Haloferax volcanii trxB1 thioredoxin-disulfide reductase

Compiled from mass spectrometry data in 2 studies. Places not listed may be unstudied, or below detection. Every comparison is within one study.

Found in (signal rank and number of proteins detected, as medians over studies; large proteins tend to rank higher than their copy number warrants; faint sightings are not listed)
* cultured cells — no. 510 of 2200 (1 study)

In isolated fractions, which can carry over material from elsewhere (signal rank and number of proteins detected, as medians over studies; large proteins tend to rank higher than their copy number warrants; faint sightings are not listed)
* cultured cells, soluble fraction — no. 450 of 2200 (1 study)
* cultured cells, membranes — no. 560 of 2200 (1 study)